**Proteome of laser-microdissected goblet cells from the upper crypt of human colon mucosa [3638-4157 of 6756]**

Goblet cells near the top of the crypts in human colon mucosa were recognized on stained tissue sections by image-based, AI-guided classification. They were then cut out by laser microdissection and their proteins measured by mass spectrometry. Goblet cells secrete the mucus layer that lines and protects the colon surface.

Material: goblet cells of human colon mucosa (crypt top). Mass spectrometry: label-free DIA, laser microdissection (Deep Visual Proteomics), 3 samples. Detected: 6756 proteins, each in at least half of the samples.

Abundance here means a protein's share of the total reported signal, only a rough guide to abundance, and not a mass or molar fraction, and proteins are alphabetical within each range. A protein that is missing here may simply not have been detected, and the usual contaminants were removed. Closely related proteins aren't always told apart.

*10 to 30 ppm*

| symbol | protein name |
| --- | --- |
| A0A1B0GUL7 | Protein kinase domain-containing protein |
| A1CF | APOBEC1 complementation factor |
| AAGAB | Alpha- and gamma-adaptin-binding protein p34 |
| AASDHPPT | L-aminoadipate-semialdehyde dehydrogenase-phosphopantetheinyl transferase |
| ABCB8 | Mitochondrial potassium channel ATP-binding subunit |
| ABCC4 | ATP-binding cassette sub-family C member 4 |
| ABHD3 | Phospholipase ABHD3 |
| ACAP1 | Arf-GAP with coiled-coil, ANK repeat and PH domain-containing protein 1 |
| ACE2 | Angiotensin-converting enzyme 2 |
| ADAM9 | Disintegrin and metalloproteinase domain-containing protein 9 |
| ADNP | Activity-dependent neuroprotector homeobox protein |
| ADO | 2-aminoethanethiol dioxygenase |
| AEBP1 | Adipocyte enhancer-binding protein 1 |
| AFTPH | Aftiphilin |
| AGFG2 | Arf-GAP domain and FG repeat-containing protein 2 |
| AGRN | Agrin |
| AIF1 | Allograft inflammatory factor 1 |
| AK6 | Adenylate kinase isoenzyme 6 |
| ALG9 | Alpha-1,2-mannosyltransferase ALG9 |
| AMT | Aminomethyltransferase, mitochondrial |
| ANKRD22 | Ankyrin repeat domain-containing protein 22 |
| ANO9 | Anoctamin-9 |
| ANP32E | Acidic leucine-rich nuclear phosphoprotein 32 family member E |
| APAF1 | Apoptotic protease-activating factor 1 |
| APIP | Methylthioribulose-1-phosphate dehydratase |
| APLP2 | Amyloid beta precursor like protein 2 |
| APP | Amyloid-beta precursor protein |
| ARHGAP26 | Rho GTPase-activating protein 26 |
| ARHGAP32 | Rho GTPase-activating protein 32 |
| ARHGAP35 | Rho GTPase-activating protein 35 |
| ARHGEF11 | Rho guanine nucleotide exchange factor 11 |
| ARID1A | AT-rich interactive domain-containing protein 1A |
| ARMT1 | Damage-control phosphatase ARMT1 |
| ATG16L1 | Autophagy-related protein 16-1 |
| ATP2C2 | Calcium-transporting ATPase type 2C member 2 |
| ATP6V0D2 | V-type proton ATPase subunit d 2 |
| ATP8A1 | Phospholipid-transporting ATPase IA |
| ATRIP | ATR-interacting protein |
| ATXN2 | Ataxin-2 |
| ATXN3 | Ataxin-3 |
| AUP1 | Lipid droplet-regulating VLDL assembly factor AUP1 |
| AURKA | Aurora kinase A |
| AVIL | Advillin |
| B3GNT2 | N-acetyllactosaminide beta-1,3-N-acetylglucosaminyltransferase 2 |
| B4GALT5 | Beta-1,4-galactosyltransferase 5 |
| BABAM2 | BRISC and BRCA1-A complex member 2 |
| BAZ1B | Tyrosine-protein kinase BAZ1B |
| BEST4 | Bestrophin-4 |
| BIN1 | Myc box-dependent-interacting protein 1 |
| BIN3 | Bridging integrator 3 |
| BOLA3 | BolA-like protein 3 |
| BORCS6 | BLOC-1-related complex subunit 6 |
| BRD4 | Bromodomain-containing protein 4 |
| C2orf88 | Small membrane A-kinase anchor protein |
| C4orf33 | UPF0462 protein C4orf33 |
| C6orf132 | Uncharacterized protein C6orf132 |
| CA7 | Carbonic anhydrase 7 |
| CAB39L | Calcium-binding protein 39-like |
| CAPS | Calcyphosin |
| CARMIL2 | Capping protein, Arp2/3 and myosin-I linker protein 2 |
| CAV1 | Caveolin-1 |
| CAVIN2 | Caveolae-associated protein 2 |
| CBFB | Core-binding factor subunit beta |
| CBX5 | Chromobox protein homolog 5 |
| CCDC180 | Coiled-coil domain-containing protein 180 |
| CCDC186 | Coiled-coil domain-containing protein 186 |
| CCDC25 | Coiled-coil domain-containing protein 25 |
| CD14 | Monocyte differentiation antigen CD14 |
| CD74 | HLA class II histocompatibility antigen gamma chain |
| CDC42EP5 | Cdc42 effector protein 5 |
| CDC73 | Parafibromin |
| CDX2 | Homeobox protein CDX-2 |
| CEMIP2 | Cell surface hyaluronidase CEMIP2 |
| CHAF1B | Chromatin assembly factor 1 subunit B |
| CHAMP1 | Chromosome alignment-maintaining phosphoprotein 1 |
| CHCHD7 | Coiled-coil-helix-coiled-coil-helix domain-containing protein 7 |
| CHD2 | Chromodomain-helicase-DNA-binding protein 2 |
| CHRAC1 | Chromatin accessibility complex protein 1 |
| CHTOP | Chromatin target of PRMT1 protein |
| CIAO3 | Cytosolic iron-sulfur assembly component 3 |
| CLCC1 | Chloride channel CLIC-like protein 1 |
| CLIC3 | Chloride intracellular channel protein 3 |
| CLPTM1L | Lipid scramblase CLPTM1L |
| CNOT10 | CCR4-NOT transcription complex subunit 10 |
| CNTLN | Centlein |
| COA4 | Cytochrome c oxidase assembly factor 4 homolog, mitochondrial |
| COA7 | Cytochrome c oxidase assembly factor 7 |
| COBL | Protein cordon-bleu |
| COL4A1 | Collagen alpha-1(IV) chain |
| COMMD1 | COMM domain-containing protein 1 |
| COMMD4 | COMM domain-containing protein 4 |
| COPS7A | COP9 signalosome complex subunit 7a |
| COPS8 | COP9 signalosome complex subunit 8 |
| COX16 | Cytochrome c oxidase assembly protein COX16 homolog, mitochondrial |
| COX6A1 | Cytochrome c oxidase subunit 6A1, mitochondrial |
| CPNE2 | Copine-2 |
| CRB3 | Protein crumbs homolog 3 |
| CRTC2 | CREB-regulated transcription coactivator 2 |
| CRYZL1 | Quinone oxidoreductase-like protein 1 |
| CTH | Cystathionine gamma-lyase |
| CYGB | Cytoglobin |
| CYP20A1 | Cytochrome P450 20A1 |
| DCUN1D1 | DCN1-like protein 1 |
| DDX39A | ATP-dependent RNA helicase DDX39A |
| DEPTOR | DEP domain-containing mTOR-interacting protein |
| DERPC | Decreased expression in renal and prostate cancer protein |
| DFFA | DNA fragmentation factor subunit alpha |
| DGKA | Diacylglycerol kinase alpha |
| DHCR24 | Delta(24)-sterol reductase |
| DHFR | Dihydrofolate reductase |
| DHX30 | ATP-dependent RNA helicase DHX30 |
| DHX32 | Putative pre-mRNA-splicing factor ATP-dependent RNA helicase DHX32 |
| DIS3 | Exosome complex exonuclease RRP44 |
| DMD | Dystrophin |
| DNAJA4 | DnaJ homolog subfamily A member 4 |
| DNAJC2 | DnaJ homolog subfamily C member 2 |
| DNMT1 | DNA (cytosine-5)-methyltransferase 1 |
| DOCK1 | Dedicator of cytokinesis protein 1 |
| DOK2 | Docking protein 2 |
| DPH2 | 2-(3-amino-3-carboxypropyl)histidine synthase subunit 2 |
| DPP9 | Dipeptidyl peptidase 9 |
| DTD1 | D-aminoacyl-tRNA deacylase 1 |
| DUXB | Double homeobox protein B |
| DYSF | Dysferlin |
| ECE1 | Endothelin-converting enzyme 1 |
| ECSIT | Evolutionarily conserved signaling intermediate in Toll pathway, mitochondrial |
| EDC3 | Enhancer of mRNA-decapping protein 3 |
| EHBP1L1 | EH domain-binding protein 1-like protein 1 |
| EI24 | Etoposide-induced protein 2.4 homolog |
| ELP3 | Elongator complex protein 3 |
| ELP4 | Elongator complex protein 4 |
| EMG1 | Ribosomal RNA small subunit methyltransferase NEP1 |
| ENOPH1 | Enolase-phosphatase E1 |
| ESPN | Espin |
| EXOSC10 | Exosome complex component 10 |
| EXOSC2 | Exosome complex component RRP4 |
| EXOSC7 | Exosome complex component RRP42 |
| EXT2 | Exostosin-2 |
| FAM210A | Protein FAM210A |
| FAM234A | Protein FAM234A |
| FAM83E | Protein FAM83E |
| FAM83G | Protein FAM83G |
| FAM91A1 | Protein FAM91A1 |
| FAR2 | Fatty acyl-CoA reductase 2 |
| FARS2 | Phenylalanine--tRNA ligase, mitochondrial |
| FAS | Tumor necrosis factor receptor superfamily member 6 |
| FASTKD1 | FAST kinase domain-containing protein 1, mitochondrial |
| FASTKD2 | FAST kinase domain-containing protein 2, mitochondrial |
| FASTKD5 | FAST kinase domain-containing protein 5, mitochondrial |
| FBLN5 | Fibulin-5 |
| FBXO22 | F-box only protein 22 |
| FCGRT | IgG receptor FcRn large subunit p51 |
| FCSK | L-fucose kinase |
| FER1L6 | Fer-1-like protein 6 |
| FERMT2 | Fermitin family homolog 2 |
| FHIP1B | FHF complex subunit HOOK-interacting protein 1B |
| FMN1 | Formin-1 |
| FNDC3A | Fibronectin type-III domain-containing protein 3A |
| FOCAD | Focadhesin |
| FRMPD3 | FERM and PDZ domain-containing protein 3 |
| FRZB | Secreted frizzled-related protein 3 |
| FUT8 | Alpha-(1,6)-fucosyltransferase |
| GATAD2A | Transcriptional repressor p66-alpha |
| GBP2 | Guanylate-binding protein 2 |
| GDA | Guanine deaminase |
| GEMIN2 | Gem-associated protein 2 |
| GEMIN8 | Gem-associated protein 8 |
| GHDC | GH3 domain-containing protein |
| GIT2 | ARF GTPase-activating protein GIT2 |
| GMFG | Glia maturation factor gamma |
| GMIP | GEM-interacting protein |
| GNAO1 | Guanine nucleotide-binding protein G(o) subunit alpha |
| GNG7 | Guanine nucleotide-binding protein G(I)/G(S)/G(O) subunit gamma-7 |
| GNL3 | Guanine nucleotide-binding protein-like 3 |
| GNPTG | N-acetylglucosamine-1-phosphotransferase subunit gamma |
| GOLT1B | Vesicle transport protein GOT1B |
| GOSR2 | Golgi SNAP receptor complex member 2 |
| GPAT3 | Glycerol-3-phosphate acyltransferase 3 |
| GPKOW | G-patch domain and KOW motifs-containing protein |
| GRTP1 | Growth hormone-regulated TBC protein 1 |
| GRWD1 | Glutamate-rich WD repeat-containing protein 1 |
| GSK3B | Glycogen synthase kinase-3 beta |
| GTPBP10 | GTP-binding protein 10 |
| GTPBP4 | GTP-binding protein 4 |
| GUF1 | Translation factor GUF1, mitochondrial |
| GYG1 | Glycogenin-1 |
| GYS1 | Glycogen [starch] synthase, muscle |
| H2BC1 | Histone H2B type 1-A |
| HAT1 | Histone acetyltransferase type B catalytic subunit |
| HCLS1 | Hematopoietic lineage cell-specific protein |
| HDHD2 | Haloacid dehalogenase-like hydrolase domain-containing protein 2 |
| HEATR3 | HEAT repeat-containing protein 3 |
| HEATR5B | HEAT repeat-containing protein 5B |
| HECTD1 | E3 ubiquitin-protein ligase HECTD1 |
| HHLA2 | HERV-H LTR-associating protein 2 |
| HMCN2 | Hemicentin-2 |
| HMGN5 | High mobility group nucleosome-binding domain-containing protein 5 |
| HNF4A | Hepatocyte nuclear factor 4-alpha |
| HNRNPLL | Heterogeneous nuclear ribonucleoprotein L-like |
| HOOK2 | Protein Hook homolog 2 |
| HOOK3 | Protein Hook homolog 3 |
| HPS6 | BLOC-2 complex member HPS6 |
| HS2ST1 | Heparan sulfate 2-O-sulfotransferase 1 |
| HYI | Putative hydroxypyruvate isomerase |
| ICA1 | Islet cell autoantigen 1 |
| IDS | Iduronate 2-sulfatase |
| IDUA | Alpha-L-iduronidase |
| IFIH1 | Interferon-induced helicase C domain-containing protein 1 |
| IGHV3OR15-7 | Immunoglobulin heavy variable 3/OR15-7 (pseudogene) |
| IGLV1-51 | Immunoglobulin lambda variable 1-51 |
| IGLV3-10 | Immunoglobulin lambda variable 3-10 |
| IK | Protein Red |
| INPPL1 | Phosphatidylinositol 3,4,5-trisphosphate 5-phosphatase 2 |
| INTS1 | Integrator complex subunit 1 |
| ITCH | E3 ubiquitin-protein ligase Itchy homolog |
| ITPKA | Inositol-trisphosphate 3-kinase A |
| ITSN2 | Intersectin-2 |
| KANK2 | KN motif and ankyrin repeat domain-containing protein 2 |
| KIFBP | KIF-binding protein |
| KRT7 | Keratin, type II cytoskeletal 7 |
| LAMA2 | Laminin subunit alpha-2 |
| LAMA3 | Laminin subunit alpha-3 |
| LAMB2 | Laminin subunit beta-2 |
| LAMTOR2 | Ragulator complex protein LAMTOR2 |
| LANCL2 | LanC-like protein 2 |
| LCMT1 | Leucine carboxyl methyltransferase 1 |
| LCOR | Ligand-dependent corepressor |
| LGALS8 | Galectin-8 |
| LIG3 | DNA ligase 3 |
| LMF2 | Lipase maturation factor 2 |
| LRSAM1 | E3 ubiquitin-protein ligase LRSAM1 |
| LSG1 | Large subunit GTPase 1 homolog |
| LSM1 | U6 snRNA-associated Sm-like protein LSm1 |
| LTBP4 | Latent-transforming growth factor beta-binding protein 4 |
| LY75 | Lymphocyte antigen 75 |
| LYRM4 | LYR motif-containing protein 4 |
| LZTFL1 | Leucine zipper transcription factor-like protein 1 |
| MAGI1 | Membrane-associated guanylate kinase, WW and PDZ domain-containing protein 1 |
| MAGI3 | Membrane-associated guanylate kinase, WW and PDZ domain-containing protein 3 |
| MAPK9 | Mitogen-activated protein kinase 9 |
| MARF1 | Meiosis regulator and mRNA stability factor 1 |
| MARS2 | Methionine--tRNA ligase, mitochondrial |
| MBD2 | Methyl-CpG-binding domain protein 2 |
| MBLAC2 | Acyl-coenzyme A thioesterase MBLAC2 |
| MBNL1 | Muscleblind-like protein 1 |
| MCAT | Malonyl-CoA-acyl carrier protein transacylase, mitochondrial |
| MCC | Colorectal mutant cancer protein |
| MCM2 | DNA replication licensing factor MCM2 |
| MDP1 | Magnesium-dependent phosphatase 1 |
| MEF2D | Myocyte-specific enhancer factor 2D |
| MFAP1 | Microfibrillar-associated protein 1 |
| MFF | Mitochondrial fission factor |
| MIOS | GATOR2 complex protein MIOS |
| MORC3 | MORC family CW-type zinc finger protein 3 |
| MOV10 | Helicase MOV-10 |
| MPP7 | MAGUK p55 subfamily member 7 |
| MRE11 | Double-strand break repair protein MRE11 |
| MREG | Melanoregulin |
| MRM1 | rRNA methyltransferase 1, mitochondrial |
| MRPL16 | Large ribosomal subunit protein uL16m |
| MRPL57 | Large ribosomal subunit protein mL63 |
| MRPS14 | Small ribosomal subunit protein uS14m |
| MRTFB | Myocardin-related transcription factor B |
| MT-ND4 | NADH-ubiquinone oxidoreductase chain 4 |
| MTG1 | Mitochondrial ribosome-associated GTPase 1 |
| MTHFR | Methylenetetrahydrofolate reductase (NADPH) |
| MTRES1 | Mitochondrial transcription rescue factor 1 |
| MVB12A | Multivesicular body subunit 12A |
| MVK | Mevalonate kinase |
| MYO9B | Unconventional myosin-IXb |
| NBEAL1 | Neurobeachin-like protein 1 |
| NCAPD3 | Condensin-2 complex subunit D3 |
| NCBP1 | Nuclear cap-binding protein subunit 1 |
| NCOA5 | Nuclear receptor coactivator 5 |
| NELFCD | Negative elongation factor C/D |
| NGLY1 | Peptide-N(4)-(N-acetyl-beta-glucosaminyl)asparagine amidase |
| NHERF4 | Na(+)/H(+) exchange regulatory cofactor NHE-RF4 |
| NHLRC3 | NHL repeat-containing protein 3 |
| NHP2 | H/ACA ribonucleoprotein complex subunit 2 |
| NHSL2 | NHS-like protein 2 |
| NKIRAS2 | NF-kappa-B inhibitor-interacting Ras-like protein 2 |
| NKPD1 | NTPase KAP family P-loop domain-containing protein 1 |
| NKRF | NF-kappa-B-repressing factor |
| NMRAL1 | NmrA-like family domain-containing protein 1 |
| NOL4L | Nucleolar protein 4-like |
| NOSIP | Nitric oxide synthase-interacting protein |
| NOX1 | NADPH oxidase 1 |
| NRBP1 | Nuclear receptor-binding protein |
| NSUN4 | 5-cytosine rRNA methyltransferase NSUN4 |
| NUDCD3 | NudC domain-containing protein 3 |
| NUP133 | Nuclear pore complex protein Nup133 |
| NUP210 | Nuclear pore membrane glycoprotein 210 |
| NUP62 | Nuclear pore glycoprotein p62 |
| OAF | Out at first protein homolog |
| OAS3 | 2'-5'-oligoadenylate synthase 3 |
| OCIAD2 | OCIA domain-containing protein 2 |
| OGT | UDP-N-acetylglucosamine--peptide N-acetylglucosaminyltransferase 110 kDa subunit |
| OMA1 | Metalloendopeptidase OMA1, mitochondrial |
| OXSM | 3-oxoacyl-[acyl-carrier-protein] synthase, mitochondrial |
| P4HA2 | Prolyl 4-hydroxylase subunit alpha-2 |
| PALS1 | Protein PALS1 |
| PATJ | InaD-like protein |
| PBRM1 | Protein polybromo-1 |
| PCIF1 | mRNA (2'-O-methyladenosine-N(6)-)-methyltransferase |
| PDCD11 | Protein RRP5 homolog |
| PDPR | Pyruvate dehydrogenase phosphatase regulatory subunit, mitochondrial |
| PDS5A | Sister chromatid cohesion protein PDS5 homolog A |
| PDS5B | Sister chromatid cohesion protein PDS5 homolog B |
| PDZD8 | PDZ domain-containing protein 8 |
| PECR | Peroxisomal trans-2-enoyl-CoA reductase |
| PEX11B | Peroxisomal membrane protein 11B |
| PEX19 | Peroxisomal biogenesis factor 19 |
| PEX3 | Peroxisomal biogenesis factor 3 |
| PFDN4 | Prefoldin subunit 4 |
| PGK2 | Phosphoglycerate kinase 2 |
| PGM2L1 | Glucose 1,6-bisphosphate synthase |
| PGM5 | Phosphoglucomutase-like protein 5 |
| PHACTR4 | Phosphatase and actin regulator 4 |
| PHGDH | D-3-phosphoglycerate dehydrogenase |
| PHKB | Phosphorylase b kinase regulatory subunit beta |
| PHYKPL | 5-phosphohydroxy-L-lysine phospho-lyase |
| PKP4 | Plakophilin-4 |
| PLA2G7 | Platelet-activating factor acetylhydrolase |
| PLCG2 | 1-phosphatidylinositol 4,5-bisphosphate phosphodiesterase gamma-2 |
| PLEKHF1 | Pleckstrin homology domain-containing family F member 1 |
| PLEKHG3 | Pleckstrin homology domain-containing family G member 3 |
| PLOD1 | Procollagen-lysine,2-oxoglutarate 5-dioxygenase 1 |
| PLSCR1 | Phospholipid scramblase 1 |
| PLXNA2 | Plexin-A2 |
| PNKP | Bifunctional polynucleotide phosphatase/kinase |
| POGLUT3 | Protein O-glucosyltransferase 3 |
| POLR2A | DNA-directed RNA polymerase II subunit RPB1 |
| POLR2K | DNA-directed RNA polymerases I, II, and III subunit RPABC4 |
| POMP | Proteasome maturation protein |
| PPFIBP2 | Liprin-beta-2 |
| PPIL2 | RING-type E3 ubiquitin-protein ligase PPIL2 |
| PPOX | Protoporphyrinogen oxidase |
| PPP1R13B | Apoptosis-stimulating of p53 protein 1 |
| PPP1R13L | RelA-associated inhibitor |
| PPP1R9A | Neurabin-1 |
| PPP3CB | Serine/threonine-protein phosphatase 2B catalytic subunit beta isoform |
| PPP4R1 | Serine/threonine-protein phosphatase 4 regulatory subunit 1 |
| PRPF3 | U4/U6 small nuclear ribonucleoprotein Prp3 |
| PSME3IP1 | PSME3-interacting protein |
| PSPH | Phosphoserine phosphatase |
| PTBP3 | Polypyrimidine tract-binding protein 3 |
| PTGS1 | Prostaglandin G/H synthase 1 |
| PTPRA | Receptor-type tyrosine-protein phosphatase alpha |
| PTPRC | Receptor-type tyrosine-protein phosphatase C |
| PTPRN2 | Receptor-type tyrosine-protein phosphatase N2 |
| PXMP4 | Peroxisomal membrane protein 4 |
| PYCR1 | Pyrroline-5-carboxylate reductase 1, mitochondrial |
| PYY | Peptide YY |
| QPRT | Nicotinate-nucleotide pyrophosphorylase [carboxylating] |
| QRSL1 | Glutamyl-tRNA(Gln) amidotransferase subunit A, mitochondrial |
| QTRT1 | Queuine tRNA-ribosyltransferase catalytic subunit 1 |
| RAB4B | Ras-related protein Rab-4B |
| RABEP1 | Rab GTPase-binding effector protein 1 |
| RALBP1 | RalA-binding protein 1 |
| RARS2 | Probable arginine--tRNA ligase, mitochondrial |
| RASEF | Ras and EF-hand domain-containing protein |
| RBCK1 | RanBP-type and C3HC4-type zinc finger-containing protein 1 |
| RBM7 | RNA-binding protein 7 |
| REPS2 | RalBP1-associated Eps domain-containing protein 2 |
| RFC2 | Replication factor C subunit 2 |
| RFC4 | Replication factor C subunit 4 |
| RFC5 | Replication factor C subunit 5 |
| RILP | Rab-interacting lysosomal protein |
| RIPK1 | Receptor-interacting serine/threonine-protein kinase 1 |
| RMDN2 | Regulator of microtubule dynamics protein 2 |
| RPL39/RPL39P5 | Large ribosomal subunit protein eL39 |
| RPRD1A | Regulation of nuclear pre-mRNA domain-containing protein 1A |
| RPS6KB1 | Ribosomal protein S6 kinase beta-1 |
| RPTOR | Regulatory-associated protein of mTOR |
| RRAGA | Ras-related GTP-binding protein A |
| RREB1 | Ras-responsive element-binding protein 1 |
| RRM1 | Ribonucleoside-diphosphate reductase large subunit |
| RRP9 | U3 small nucleolar RNA-interacting protein 2 |
| RUSF1 | RUS family member 1 |
| RWDD4 | RWD domain-containing protein 4 |
| SAFB2 | Scaffold attachment factor B2 |
| SCAF4 | SR-related and CTD-associated factor 4 |
| SCRN1 | Secernin-1 |
| SDHAF2 | Succinate dehydrogenase assembly factor 2, mitochondrial |
| SDSL | Serine dehydratase-like |
| SEC62 | Translocation protein SEC62 |
| SELENOH | Selenoprotein H |
| SELENOO | Protein adenylyltransferase SelO, mitochondrial |
| SELENOT | Thioredoxin reductase-like selenoprotein T |
| SEMA4G | Semaphorin-4G |
| SERINC5 | Serine incorporator 5 |
| SERPINB13 | Serpin B13 |
| SERPINB2 | Plasminogen activator inhibitor 2 |
| SERPINF2 | Alpha-2-antiplasmin |
| SERPING1 | Plasma protease C1 inhibitor |
| SETD1B | Histone-lysine N-methyltransferase SETD1B |
| SFXN4 | Sideroflexin-4 |
| SH3D19 | SH3 domain-containing protein 19 |
| SH3PXD2A | SH3 and PX domain-containing protein 2A |
| SH3PXD2B | SH3 and PX domain-containing protein 2B |
| SHOC2 | Leucine-rich repeat protein SHOC-2 |
| SIN3A | Paired amphipathic helix protein Sin3a |
| SIPA1L3 | Signal-induced proliferation-associated 1-like protein 3 |
| SIRT5 | NAD-dependent protein deacylase sirtuin-5, mitochondrial |
| SLC12A9 | Solute carrier family 12 member 9 |
| SLC1A4 | Neutral amino acid transporter A |
| SLC27A3 | Long-chain fatty acid transport protein 3 |
| SLC38A10 | Solute carrier family 38 member 10 |
| SLC4A1 | Band 3 anion transport protein |
| SLTM | SAFB-like transcription modulator |
| SMAD4 | Mothers against decapentaplegic homolog 4 |
| SMC2 | Structural maintenance of chromosomes protein 2 |
| SMIM20 | Small integral membrane protein 20 |
| SMIM22 | Small integral membrane protein 22 |
| SMPD4 | Sphingomyelin phosphodiesterase 4 |
| SMTN | Smoothelin |
| SNRPC | U1 small nuclear ribonucleoprotein C |
| SNX7 | Sorting nexin-7 |
| SORBS2 | Sorbin and SH3 domain-containing protein 2 |
| SPATA20 | Spermatogenesis-associated protein 20 |
| SPNS1 | Protein spinster homolog 1 |
| SPPL2B | Signal peptide peptidase-like 2B |
| SPTB | Spectrin beta chain, erythrocytic |
| SPTBN2 | Spectrin beta chain, non-erythrocytic 2 |
| SREK1 | Splicing regulatory glutamine/lysine-rich protein 1 |
| SRPK1 | SRSF protein kinase 1 |
| STAM | Signal transducing adapter molecule 1 |
| STEAP3 | Metalloreductase STEAP3 |
| STK38 | Serine/threonine-protein kinase 38 |
| STK4 | Serine/threonine-protein kinase 4 |
| STRBP | Spermatid perinuclear RNA-binding protein |
| STRIP1 | Striatin-interacting protein 1 |
| STRN3 | Striatin-3 |
| STX5 | Syntaxin-5 |
| SULT1A2 | Sulfotransferase 1A2 |
| SULT2B1 | Sulfotransferase 2B1 |
| SURF6 | Surfeit locus protein 6 |
| SWAP70 | Switch-associated protein 70 |
| SYNJ2 | Synaptojanin-2 |
| SYVN1 | E3 ubiquitin-protein ligase synoviolin |
| TAB1 | TGF-beta-activated kinase 1 and MAP3K7-binding protein 1 |
| TAF7 | Transcription initiation factor TFIID subunit 7 |
| TAPBPL | Tapasin-related protein |
| TBCK | TBC domain-containing protein kinase-like protein |
| TBL2 | Transducin beta-like protein 2 |
| TC2N | Tandem C2 domains nuclear protein |
| TCF25 | Ribosome quality control complex subunit TCF25 |
| TCIRG1 | V-type proton ATPase 116 kDa subunit a 3 |
| TCOF1 | Treacle protein |
| TET2 | Methylcytosine dioxygenase TET2 |
| TFB1M | Dimethyladenosine transferase 1, mitochondrial |
| TFCP2 | Alpha-globin transcription factor CP2 |
| TFIP11 | Tuftelin-interacting protein 11 |
| THG1L | Probable tRNA(His) guanylyltransferase |
| THNSL1 | Threonine synthase-like 1 |
| THOC1 | THO complex subunit 1 |
| THOC2 | THO complex subunit 2 |
| THYN1 | Thymocyte nuclear protein 1 |
| TIA1 | Cytotoxic granule associated RNA binding protein TIA1 |
| TIGAR | Fructose-2,6-bisphosphatase TIGAR |
| TIMM23 | Mitochondrial import inner membrane translocase subunit Tim23 |
| TIMM50 | Mitochondrial import inner membrane translocase subunit TIM50 |
| TINAGL1 | Tubulointerstitial nephritis antigen-like |
| TM7SF2 | Delta(14)-sterol reductase TM7SF2 |
| TMEM115 | Transmembrane protein 115 |
| TMEM165 | Putative divalent cation/proton antiporter TMEM165 |
| TMEM168 | Transmembrane protein 168 |
| TMEM245 | Transmembrane protein 245 |
| TMEM263 | Transmembrane protein 263 |
| TMEM63B | Mechanosensitive cation channel TMEM63B |
| TMX4 | Thioredoxin-related transmembrane protein 4 |
| TNC | Tenascin |
| TOMM7 | Mitochondrial import receptor subunit TOM7 homolog |
| TOP2A | DNA topoisomerase 2-alpha |
| TOR1AIP2 | Torsin-1A-interacting protein 2 |
| TPD52L1 | Tumor protein D53 |
| TRABD | TraB domain-containing protein |
| TRAM1 | Translocating chain-associated membrane protein 1 |
| TRAPPC1 | Trafficking protein particle complex subunit 1 |
| TRAPPC9 | Trafficking protein particle complex subunit 9 |
| TRIM56 | E3 ubiquitin-protein ligase TRIM56 |
| TRIO | Triple functional domain protein |
| TRIP12 | E3 ubiquitin-protein ligase TRIP12 |
| TSPAN14 | Tetraspanin-14 |
| TSPAN15 | Tetraspanin-15 |
| TUFT1 | Tuftelin |
| TUSC2 | Tumor suppressor candidate 2 |
| TXN2 | Thioredoxin, mitochondrial |
| UBAC1 | Ubiquitin-associated domain-containing protein 1 |
| UBE2C | Ubiquitin-conjugating enzyme E2 C |
| UBE2J1 | Ubiquitin-conjugating enzyme E2 J1 |
| UBE2Z | Ubiquitin-conjugating enzyme E2 Z |
| UBP1 | Upstream-binding protein 1 |
| UEVLD | Ubiquitin-conjugating enzyme E2 variant 3 |
| UNC13B | Protein unc-13 homolog B |
| USP4 | Ubiquitin carboxyl-terminal hydrolase 4 |
| VAMP7 | Vesicle-associated membrane protein 7 |
| VAV2 | Guanine nucleotide exchange factor VAV2 |
| VCPIP1 | Deubiquitinating protein VCPIP1 |
| VIPAS39 | Spermatogenesis-defective protein 39 homolog |
| VPS37A | Vacuolar protein sorting-associated protein 37A |
| VPS37C | Vacuolar protein sorting-associated protein 37C |
| VPS45 | Vacuolar protein sorting-associated protein 45 |
| VPS50 | Syndetin |
| VRK1 | Serine/threonine-protein kinase VRK1 |
| VTI1A | Vesicle transport through interaction with t-SNAREs homolog 1A |
| WDR12 | Ribosome biogenesis protein WDR12 |
| WDR18 | WD repeat-containing protein 18 |
| WDR55 | WD repeat-containing protein 55 |
| WRNIP1 | ATPase WRNIP1 |
| YIPF6 | Protein YIPF6 |
| YME1L1 | ATP-dependent zinc metalloprotease YME1L1 |
| YOD1 | Ubiquitin thioesterase OTU1 |
| YTHDC1 | YTH domain-containing protein 1 |
| YTHDF2 | YTH domain-containing family protein 2 |
| ZDHHC13 | Palmitoyltransferase ZDHHC13 |
| ZFR | Zinc finger RNA-binding protein |
| ZNF326 | DBIRD complex subunit ZNF326 |
| ZNF638 | Zinc finger protein 638 |
| ZNG1B | Zinc-regulated GTPase metalloprotein activator 1B |